# Tubb3 Tubulin beta-3 chain in Mus musculus (entries 1 to 189 of 378)

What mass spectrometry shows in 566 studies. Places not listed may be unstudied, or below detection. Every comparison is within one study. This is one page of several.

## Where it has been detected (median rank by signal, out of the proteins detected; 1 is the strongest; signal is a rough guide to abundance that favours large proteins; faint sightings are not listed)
* embryonic cerebral cortex: #24 of 6200 (2 studies, 16 to 31)
* cortical neurons (Mus musculus with West Nile virus): #22 of 4800 (1 study)
* brainstem: #23 of 5000 (2 studies, 13 to 33)
* mixed forebrain culture: #20 of 3300 (1 study)
* cortical neurons: #25 of 4900 (9 studies, middle half 18 to 33)
* primary neurons: #30 of 5000 (2 studies, 8 to 53)
* colon (Mus musculus with Citrobacter rodentium): #35 of 4700 (1 study)
* olfactory bulb: #33 of 3600 (3 studies, 28 to 53)
* striatum: #48 of 4700 (11 studies, middle half 37 to 89)
* spinal cord: #41 of 3300 (6 studies, 8 to 74)
* pancreatic cancer organoids: #55 of 5100 (1 study)
* ventral tegmental area: #44 of 3200 (1 study)
* corpus callosum: #57 of 5100 (2 studies, 27 to 87)
* medial forebrain bundle: #31 of 1500 (1 study)
* frontal cortex: #54 of 4200 (3 studies, 46 to 85)
* cortex: #49 of 3400 (4 studies, 44 to 180)
* hypothalamus: #55 of 3900 (9 studies, middle half 33 to 72)
* hematopoietic progenitor cells: #73 of 6600 (1 study)
* cortico-hippocampal neurons: #57 of 3800 (1 study)
* midbrain: #68 of 5100 (1 study)
* motor cortex: #46 of 2100 (1 study)
* brain: #69 of 4400 (46 studies, middle half 38 to 100)
* peripheral nerve: #57 of 2900 (1 study)
* neuroblastoma tumor: #98 of 8200 (2 studies, 10 to 190)
* ventral mesencephalon: #42 of 1500 (1 study)
* caudate putamen: #42 of 1500 (1 study)
* thalamus: #84 of 5200 (2 studies, 42 to 130)
* cerebral cortex: #80 of 4400 (16 studies, middle half 60 to 120)
* tendon: #58 of 2300 (1 study)
* hippocampal neurons: #100 of 7300 (2 studies, 24 to 180)
* sciatic nerve: #72 of 3300 (3 studies, 59 to 170)
* hippocampal slice culture: #53 of 1800 (1 study)
* cerebellum: #79 of 3600 (11 studies, middle half 58 to 110)
* hippocampus: #84 of 4000 (48 studies, middle half 58 to 140)
* cultured hippocampal neurons: #89 of 4400 (1 study)
* medial prefrontal cortex: #69 of 2400 (1 study)
* spinal cord macrophages: #140 of 8400 (1 study)
* brain interstitial fluid: #36 of 510 (1 study)
* hippocampal CA pyramidal cell layer: #110 of 3800 (1 study)
* nucleus accumbens: #78 of 1700 (4 studies, 36 to 87)
* dorsal root ganglion: #180 of 7600 (2 studies, 49 to 310)
* Th2 cells: #180 of 7100 (1 study)
* dentate gyrus granule cell layer: #170 of 3700 (1 study)
* Purkinje cells: #140 of 2600 (1 study)
* inhibitory forebrain neurons: #180 of 3800 (1 study)
* forebrain excitatory neurons: #200 of 4700 (1 study)
* Neuro-2a cells: #220 of 5200 (4 studies, 73 to 600)
* cortical projection neurons: #120 of 1400 (1 study)
* thoracic aorta: #280 of 7900 (1 study)
* prefrontal cortex: #260 of 5600 (4 studies, 82 to 330)
* retina: #220 of 3800 (14 studies, middle half 160 to 400)
* dentate gyrus: #230 of 3800 (2 studies)
* testis: #270 of 5100 (8 studies, middle half 83 to 380)
* neural retina: #390 of 6200 (2 studies, 190 to 590)
* cortical cultures (Mus musculus with Human alphaherpesvirus 1): #350 of 4100 (1 study)
* cortical cultures: #280 of 2700 (2 studies, 260 to 310)
* cone photoreceptors: #200 of 1100 (1 study)
* neocortex: #430 of 5100 (1 study)
* germinal vesicle oocytes: #410 of 3800 (2 studies, 100 to 720)
* tail tendon: #330 of 2300 (1 study)
* embryo head: #600 of 7400 (1 study)
* C2C12 cells: #550 of 6100 (2 studies, 62 to 1000)
* retinal progenitor cells: #480 of 4700 (1 study)
* subcutaneous adipose tissue: #570 of 6200 (2 studies, 100 to 1000)
* visceral adipose tissue: #570 of 6300 (2 studies, 99 to 1000)
* suprachiasmatic nucleus: #290 of 1500 (1 study)
* reticulocytes: #330 of 2000 (1 study)
* cerebral microvessels: #390 of 2300 (1 study)
* full-grown oocytes: #470 of 3200 (2 studies, 170 to 770)
* neural stem cells: #690 of 6000 (2 studies, 370 to 1000)
* 2-cell embryo: #380 of 1800 (2 studies, 370 to 400)
* gonadal white adipocytes: #790 of 7600 (1 study)
* pericytes: #640 of 5000 (1 study)
* circle of Willis: #590 of 4000 (1 study)
* oocytes and preimplantation embryos: #490 of 2600 (1 study)
* intestinal smooth muscle: #300 of 960 (1 study)
* 4-cell embryo: #400 of 1700 (4 studies, 330 to 1200)
* forebrain: #660 of 4700 (2 studies, 45 to 1300)
* 8-cell embryo: #420 of 1900 (4 studies, 360 to 1200)
* 1-cell embryo: #460 of 2000 (2 studies, 430 to 490)
* NSC-34 cells: #820 of 6300 (1 study)
* granulosa cells: #600 of 3200 (1 study)
* rod photoreceptors: #370 of 1100 (1 study)
* MII oocytes: #690 of 3800 (4 studies, 29 to 1300)
* gastrocnemius muscle: #700 of 3800 (4 studies, 400 to 1400)
* periodontal ligament: #260 of 500 (1 study)
* C2C12 myotubes: #710 of 3800 (3 studies, 460 to 740)
* pluripotent stem cells: #970 of 7000 (1 study)
* late 2-cell embryo: #860 of 5200 (2 studies, 550 to 1200)
* morula: #600 of 2400 (4 studies, 20 to 1200)
* metaphase II oocytes: #500 of 1600 (1 study)
* lung tumor: #880 of 5000 (2 studies, 350 to 1400)
* blastocyst: #810 of 4200 (5 studies, 410 to 2400)
* Pfa1 cells: #810 of 4100 (1 study)
* oocytes: #580 of 2000 (9 studies, middle half 380 to 600)
* macrophages: #980 of 5500 (2 studies, 690 to 1300)
* astrocytes: #1100 of 6800 (2 studies, 20 to 2200)
* cochlea: #480 of 1300 (1 study)
* late 1-cell embryo: #1000 of 5200 (2 studies, 770 to 1200)
* blood plasma: #590 of 1700 (2 studies, 430 to 760)
* CLU177 cells: #920 of 4100 (1 study)
* femur: #1200 of 6200 (1 study)
* cytotoxic T cells: #1300 of 6800 (3 studies, 600 to 1400)
* cortical astrocytes: #540 of 1200 (1 study)
* pancreatic islets: #1200 of 5900 (5 studies, 74 to 1900)
* right ventricle: #960 of 3500 (2 studies, 480 to 1400)
* bronchoalveolar lavage fluid: #540 of 1100 (1 study)
* tenocytes: #1300 of 6200 (1 study)
* kidney: #1400 of 6700 (7 studies, 380 to 5000)
* embryonic stem cells: #1200 of 5000 (25 studies, middle half 820 to 1800)
* mini-oocytes: #1400 of 6000 (1 study)
* CGR8 cells: #1400 of 6000 (1 study)
* intestinal villus: #570 of 1000 (1 study)
* forearm bone: #1400 of 6400 (1 study)
* flexor digitorum brevis muscle: #780 of 1700 (1 study)
* pancreatic beta cells: #1000 of 2700 (2 studies, 430 to 1600)
* glomerulus: #1500 of 6200 (4 studies, 240 to 2300)
* cardiac endothelial cells: #910 of 2100 (1 study)
* head: #1500 of 5800 (1 study)
* B16-F10 cells: #1700 of 7400 (1 study)
* intestinal crypt (Paneth cell-enriched): #640 of 1000 (1 study)
* cancer-associated fibroblasts: #1500 of 5500 (1 study)
* hepatocytes: #1100 of 2900 (2 studies, 700 to 1500)
* somites: #1800 of 7500 (1 study)
* liver: #1500 of 5400 (21 studies, middle half 980 to 3300)
* anterior presomitic mesoderm: #1800 of 7500 (1 study)
* pelvis: #1600 of 6100 (1 study)
* gastruloids: #1500 of 5000 (1 study)
* bone marrow-derived macrophages: #1700 of 6300 (3 studies, 480 to 3400)
* spinal cord neural stem cells: #1600 of 5400 (1 study)
* Pfa1 embryonic fibroblasts: #940 of 1900 (1 study)
* subcutaneous white adipose tissue: #1700 of 6100 (3 studies, 400 to 2200)
* intestinal crypts: #1400 of 3800 (2 studies, 370 to 2400)
* CD8+ T cells: #1900 of 6900 (8 studies, middle half 1100 to 2500)
* microglia: #1700 of 6000 (9 studies, middle half 1100 to 2100)
* embryonic fibroblasts: #1800 of 6400 (15 studies, middle half 1100 to 3000)
* left ventricle: #1100 of 2400 (3 studies, 450 to 1300)
* primary hepatocytes: #1600 of 4900 (2 studies, 1400 to 1800)
* cortical GFP-negative cells: #1500 of 3900 (2 studies, 1000 to 1900)
* GT1-7 cells: #1500 of 3700 (1 study)
* jejunum: #2100 of 7600 (2 studies, 1900 to 2300)
* aortic arch: #1100 of 1900 (2 studies, 670 to 1500)
* C2C12 myoblasts: #1000 of 1700 (1 study)
* MIN6 cells: #1800 of 5600 (2 studies, 810 to 2800)
* B16 cells: #1900 of 5600 (1 study)
* brown adipose tissue: #1600 of 4300 (9 studies, middle half 1200 to 2600)
* colon: #1500 of 3700 (10 studies, middle half 1000 to 1900)
* pancreatic epithelial cells: #1900 of 5400 (1 study)
* soleus muscle: #1700 of 4500 (4 studies, 1100 to 2900)
* cecum: #1700 of 4200 (1 study)
* superior mesenteric artery: #1300 of 2400 (1 study)
* large intestine: #2300 of 7300 (1 study)
* heart: #1900 of 4700 (11 studies, middle half 1100 to 2400)
* muscle satellite cells: #1400 of 2700 (1 study)
* neural progenitor cells: #1900 of 4600 (2 studies, 90 to 3600)
* posterior presomitic mesoderm: #2400 of 7400 (1 study)
* small intestine: #2200 of 6000 (2 studies, 1400 to 2900)
* brain endothelial cells: #1900 of 4300 (5 studies, 1100 to 2700)
* muscle: #1700 of 3500 (1 study)
* stomach: #2500 of 7700 (3 studies, 78 to 2600)
* MutuDC cells: #2300 of 6400 (1 study)
* NIH-3T3 cells: #2200 of 5700 (3 studies, 49 to 3200)
* skeletal muscle: #1800 of 3800 (7 studies, 420 to 4900)
* cardiomyocytes: #2200 of 5800 (2 studies, 1600 to 2900)
* gastric epithelial cells: #2000 of 4400 (1 study)
* lens fiber cells: #1500 of 2400 (1 study)
* muscle stem cells: #2300 of 5900 (2 studies, 1300 to 3300)
* lung adenocarcinoma cells: #2300 of 5500 (1 study)
* epididymal white adipose tissue: #2400 of 6200 (3 studies, 410 to 3100)
* lymph node fibroblastic reticular cells: #1600 of 2800 (1 study)
* RAW264.7 cells: #1700 of 2800 (1 study)
* round spermatids: #2600 of 6100 (2 studies, 1100 to 4100)
* heart left ventricle: #2100 of 4000 (2 studies, 1700 to 2500)
* tibialis anterior muscle: #1800 of 3000 (1 study)
* T cells: #2700 of 6500 (2 studies, 2300 to 3200)
* E0771 cells: #2600 of 6000 (1 study)
* skin: #1800 of 2700 (3 studies, 860 to 3400)
* leukemia stem cells: #2700 of 6100 (2 studies, 1900 to 3500)
* quadriceps muscle: #2400 of 4700 (2 studies, 2200 to 2600)
* skin fibroblasts: #2700 of 5400 (1 study)
* calvarial osteoblasts: #2600 of 4800 (1 study)
* spleen: #3400 of 8100 (5 studies, 2800 to 5500)
* spinal cord stem cell cultures: #2600 of 4900 (1 study)
* CD4+ T cells: #3000 of 6400 (2 studies, 1700 to 4400)
* bloodstream-form parasites (Trypanosoma brucei brucei with Mus musculus): #2800 of 5300 (1 study)
* iKras PDAC cells: #2800 of 5100 (1 study)
* intestine: #3400 of 7800 (2 studies, 3400 to 3600)
* forepaw: #2300 of 3500 (1 study)
* back skin: #2400 of 3600 (1 study)